== Ahcyl1 – S-adenosylhomocysteine hydrolase-like protein 1 in Mus musculus [Q80SW1] (entries 1 to 200 of 401) ==

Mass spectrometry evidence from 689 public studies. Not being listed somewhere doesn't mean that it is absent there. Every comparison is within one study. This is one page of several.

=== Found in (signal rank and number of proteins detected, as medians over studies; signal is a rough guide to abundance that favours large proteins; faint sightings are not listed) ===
- dentate gyrus granule cell layer: #66 of 3700 (1 study)
- hippocampal CA pyramidal cell layer: #85 of 3800 (1 study)
- hippocampal graft (Homo sapiens with Mus musculus): #140 of 7600 (1 study)
- ventral tegmental area: #110 of 3200 (1 study)
- thalamus: #210 of 5200 (2 studies, 200 to 220)
- cerebellum: #180 of 3600 (11 studies, middle half 120 to 400)
- suprachiasmatic nucleus: #130 of 1500 (1 study)
- midbrain: #250 of 5100 (1 study)
- cerebral cortex: #240 of 4400 (16 studies, middle half 210 to 770)
- forebrain: #270 of 4700 (2 studies, 230 to 320)
- brainstem: #280 of 5000 (2 studies, 160 to 400)
- prefrontal cortex: #300 of 5600 (4 studies, 280 to 550)
- corpus callosum: #300 of 5100 (2 studies, 220 to 380)
- brain: #290 of 4400 (47 studies, middle half 200 to 520)
- nucleus pulposus: #290 of 4300 (1 study)
- mixed forebrain culture: #270 of 3300 (1 study)
- spinal cord: #280 of 3300 (6 studies, 120 to 400)
- olfactory bulb: #300 of 3600 (3 studies, 160 to 740)
- medial prefrontal cortex: #250 of 2400 (1 study)
- hippocampus: #330 of 4100 (46 studies, middle half 200 to 540)
- cortical GFP-negative cells: #330 of 3900 (2 studies, 290 to 380)
- E0771 cells: #420 of 6000 (1 study)
- neural retina: #430 of 6200 (2 studies, 320 to 540)
- cortex: #320 of 3400 (4 studies, 140 to 700)
- medial forebrain bundle: #210 of 1500 (1 study)
- striatum: #380 of 4700 (11 studies, middle half 340 to 430)
- hypothalamus: #400 of 5000 (8 studies, middle half 180 to 670)
- motor cortex: #270 of 2100 (1 study)
- ventral mesencephalon: #240 of 1500 (1 study)
- brown adipose tissue: #410 of 3800 (12 studies, middle half 300 to 610)
- GT1-7 cells: #410 of 3700 (1 study)
- cortico-hippocampal neurons: #430 of 3800 (1 study)
- IMG microglial cells: #620 of 7700 (2 studies, 330 to 900)
- spinal cord stem cell cultures: #510 of 4900 (1 study)
- Purkinje cells: #400 of 2600 (1 study)
- caudate putamen: #300 of 1500 (1 study)
- frontal cortex: #510 of 4200 (3 studies, 180 to 650)
- dentate gyrus: #480 of 3800 (2 studies, 290 to 680)
- lung adenocarcinoma cells: #600 of 5500 (1 study)
- subcutaneous adipose tissue: #650 of 6200 (2 studies, 480 to 820)
- astrocytes: #700 of 6800 (2 studies, 240 to 1200)
- neural stem cells: #540 of 4000 (3 studies, 73 to 1800)
- iKras PDAC cells: #620 of 5100 (1 study)
- cortical astrocytes: #710 of 6500 (1 study)
- thoracic aorta: #820 of 7900 (1 study)
- retina: #570 of 3800 (14 studies, middle half 440 to 720)
- adipose tissue: #770 of 6500 (1 study)
- rod photoreceptors: #310 of 1100 (1 study)
- mini-oocytes: #740 of 6000 (1 study)
- visceral adipose tissue: #760 of 6300 (2 studies, 560 to 960)
- BV-2 cells: #750 of 6000 (5 studies, 600 to 3500)
- cultured microglia: #810 of 7000 (1 study)
- skin fibroblasts: #730 of 5400 (1 study)
- tenocytes: #800 of 6200 (1 study)
- lung fibroblasts: #860 of 7100 (1 study)
- mIMCD-3 cells: #740 of 5100 (2 studies, 400 to 1100)
- posterior presomitic mesoderm: #900 of 7400 (1 study)
- MPC3 cells: #530 of 2500 (1 study)
- anterior presomitic mesoderm: #910 of 7500 (1 study)
- lymph node fibroblastic reticular cells: #560 of 2800 (1 study)
- fibroblasts: #890 of 6400 (2 studies, 670 to 1100)
- spinal cord neural stem cells: #830 of 5400 (1 study)
- somites: #980 of 7500 (1 study)
- nucleus accumbens: #470 of 1700 (4 studies, 220 to 1000)
- pancreatic cancer cells: #1000 of 7100 (1 study)
- T-cell blasts: #770 of 4100 (1 study)
- C2C12 cells: #930 of 6100 (2 studies, 760 to 1100)
- full-grown oocytes: #680 of 3200 (2 studies, 620 to 750)
- 1-cell embryo: #600 of 2500 (1 study)
- forebrain excitatory neurons: #840 of 4700 (1 study)
- 2-cell embryo: #580 of 2200 (1 study)
- microglia: #950 of 5600 (10 studies, middle half 770 to 1500)
- cortical thymic epithelial cells: #700 of 2900 (1 study)
- pericytes: #920 of 5000 (1 study)
- spinal cord macrophages: #1200 of 8400 (1 study)
- hippocampal slice culture: #550 of 1800 (1 study)
- calvarial osteoblasts: #920 of 4800 (1 study)
- primary neurons: #1300 of 9200 (1 study)
- lymph node T cells: #1100 of 7000 (1 study)
- Th2 cells: #1100 of 7200 (2 studies, 530 to 1800)
- preosteoclasts: #1000 of 5600 (1 study)
- lung tumor: #1000 of 5000 (2 studies, 810 to 1200)
- NIH-3T3 cells: #970 of 4600 (8 studies, middle half 760 to 1200)
- Ba/F3 cells: #1000 of 4900 (3 studies, 1000 to 1600)
- MIN6 cells: #1100 of 5600 (2 studies, 820 to 1400)
- cardiac endothelial cells: #680 of 2100 (1 study)
- head: #1200 of 5800 (1 study)
- brain endothelial cells: #1000 of 4300 (5 studies, 680 to 1700)
- submandibular gland: #960 of 3900 (1 study)
- KPK cells: #940 of 3700 (1 study)
- embryonic fibroblasts: #1100 of 4800 (26 studies, middle half 950 to 1500)
- activated splenocytes: #1100 of 5000 (1 study)
- KP-1 cells: #970 of 3600 (1 study)
- liver sinusoidal endothelial cells: #1300 of 6500 (1 study)
- pancreatic cancer organoids: #1200 of 5100 (1 study)
- kidney glomerulus: #1500 of 8800 (1 study)
- MH22a cells: #1300 of 6300 (1 study)
- testis: #1200 of 5500 (8 studies, middle half 1100 to 1600)
- kidney: #1200 of 5200 (23 studies, middle half 870 to 1800)
- bone marrow monocytes: #1100 of 4100 (1 study)
- reprogrammed hepatocytes: #1000 of 3800 (1 study)
- pulmonary artery smooth muscle cells: #800 of 2200 (1 study)
- immortalized macrophages: #1200 of 4900 (1 study)
- intestinal organoids: #1100 of 4600 (3 studies, 1100 to 2300)
- RAW264.7 cells: #1200 of 5300 (3 studies, 1100 to 2100)
- cortical neurons: #1300 of 5500 (7 studies, 690 to 3300)
- sciatic nerve: #980 of 3300 (3 studies, 850 to 1500)
- ovary: #1400 of 6900 (2 studies, 960 to 1900)
- MutuDC cells: #1400 of 6400 (1 study)
- pancreas: #1500 of 7000 (3 studies, 1200 to 2300)
- ML-1 cells: #1500 of 7000 (1 study)
- spleen: #1500 of 7000 (10 studies, middle half 1300 to 2100)
- blood progenitor cells: #1700 of 8300 (1 study)
- embryonic cerebral cortex: #1500 of 6200 (2 studies, 1400 to 1500)
- Th17 cells: #1400 of 6000 (1 study)
- hippocampal neurons: #1600 of 7300 (2 studies, 780 to 2400)
- C2C12 myotubes: #1100 of 3600 (3 studies, 980 to 2400)
- AML12 cells: #1200 of 4100 (3 studies, 1000 to 2100)
- Pfa1 embryonic fibroblasts: #850 of 1900 (1 study)
- lung tumor-derived cells: #830 of 1800 (1 study)
- cerebral microvessels: #940 of 2300 (1 study)
- kidney medullary cells: #1300 of 4200 (1 study)
- TtT/GF cells: #890 of 2000 (1 study)
- CLU177 cells: #1300 of 4100 (1 study)
- neural progenitor cells: #1400 of 4600 (2 studies, 600 to 2200)
- N9 microglia: #1600 of 6300 (1 study)
- skin: #1500 of 5400 (2 studies)
- sublingual gland: #1300 of 3900 (1 study)
- neocortex: #1500 of 5100 (1 study)
- LLC cells: #1500 of 5500 (1 study)
- LM3 cells: #1600 of 5800 (1 study)
- liver endothelial cells: #1400 of 4100 (1 study)
- cultured hippocampal neurons: #1400 of 4400 (1 study)
- pancreatic islets: #1700 of 5900 (5 studies, 260 to 2600)
- NSC-34 cells: #1700 of 6300 (1 study)
- oocytes and preimplantation embryos: #1100 of 2600 (1 study)
- colon (Mus musculus with Citrobacter rodentium): #1500 of 4700 (1 study)
- intestine: #1700 of 6000 (4 studies, 1100 to 2300)
- kidney (Mus musculus with Mouse kidney parvovirus): #1000 of 2100 (1 study)
- CD4+ T cells: #1900 of 7100 (7 studies, 690 to 4000)
- cone photoreceptors: #760 of 1100 (1 study)
- Pfa1 cells: #1400 of 4100 (1 study)
- heart left ventricle: #1600 of 5000 (3 studies, 1000 to 1700)
- cortical cultures: #1500 of 4200 (1 study)
- podocytes: #2000 of 7400 (1 study)
- cortical cultures (Mus musculus with Human alphaherpesvirus 1): #1500 of 4100 (1 study)
- kidney tubules: #1800 of 6100 (2 studies, 1700 to 2000)
- hepatoma cells: #2200 of 8600 (1 study)
- superior mesenteric artery: #1200 of 2400 (1 study)
- right atrium: #1800 of 5500 (2 studies, 1400 to 2100)
- heart: #1600 of 4500 (19 studies, middle half 1300 to 2000)
- B16 cells: #1800 of 5600 (1 study)
- aorta: #1600 of 4400 (3 studies, 730 to 2100)
- cerebrospinal fluid: #1000 of 1700 (2 studies, 270 to 1800)
- cancer-associated fibroblasts: #1800 of 5500 (1 study)
- left atrium: #1800 of 5300 (2 studies, 1400 to 2200)
- oocytes: #1500 of 3600 (4 studies, 660 to 2600)
- spermatocytes: #2100 of 7000 (1 study)
- liver: #1800 of 5100 (70 studies, middle half 1200 to 2300)
- stomach: #2200 of 7700 (3 studies, 1300 to 4900)
- embryo: #1800 of 5400 (2 studies, 1300 to 2400)
- preCFU-E bone marrow progenitors: #1700 of 4400 (1 study)
- preMegE bone marrow progenitors: #1600 of 4200 (1 study)
- gastruloids: #1800 of 5000 (1 study)
- circle of Willis: #1600 of 4000 (1 study)
- spermatogonia: #2200 of 7300 (1 study)
- lung: #2000 of 6000 (16 studies, middle half 1400 to 3200)
- round spermatids: #2000 of 6100 (2 studies, 1200 to 2800)
- glomerulus: #1800 of 5100 (4 studies, 910 to 4100)
- Hoxb8 progenitor cells: #1800 of 4800 (1 study)
- 3T3-L1 adipocytes: #1400 of 3000 (1 study)
- Hoxb8-FL cells: #1300 of 2600 (1 study)
- aortic arch: #1100 of 1900 (2 studies, 1100 to 1200)
- activated CD4+ T cells: #1800 of 4800 (1 study)
- T cells: #2100 of 6800 (2 studies, 1400 to 2900)
- sperm: #1800 of 4600 (2 studies, 1600 to 2000)
- lens fiber cells: #1300 of 2300 (1 study)
- muscle satellite cells: #1400 of 2700 (1 study)
- immortalized bone marrow-derived macrophages: #1900 of 5100 (3 studies, 790 to 2100)
- EpH4 cells: #1100 of 1800 (1 study)
- embryo head: #2300 of 7400 (1 study)
- cardiac outflow tract: #2100 of 6200 (1 study)
- 4-cell embryo: #1600 of 3600 (2 studies, 600 to 2700)
- RIL-175 cells: #1200 of 1900 (1 study)
- peripheral nerve: #1500 of 2900 (1 study)
- bone marrow: #1400 of 2600 (3 studies, 1400 to 1600)
- muscle stem cells: #2100 of 5900 (2 studies, 2000 to 2300)
- lineage-negative bone marrow cells: #1800 of 4000 (1 study)
- natural killer cells: #1900 of 4600 (2 studies, 1800 to 2000)
- small cell lung cancer cells: #2100 of 5700 (1 study)
- Hepa 1-6 cells: #2500 of 7800 (1 study)
- bone marrow-derived macrophages: #2200 of 6100 (9 studies, middle half 2100 to 2800)
- Paneth cells: #1900 of 4600 (1 study)
- lung neutrophils: #1800 of 4000 (2 studies, 1600 to 2000)
- bone marrow neutrophils: #1800 of 3800 (2 studies, 1700 to 1900)
- glomeruli: #2900 of 9700 (1 study)
- diaphragm: #2300 of 6100 (1 study)
- small intestine: #2400 of 6900 (1 study)
- B cells: #2300 of 6000 (3 studies, 1500 to 3600)
- colon: #1900 of 4400 (8 studies, middle half 1400 to 2200)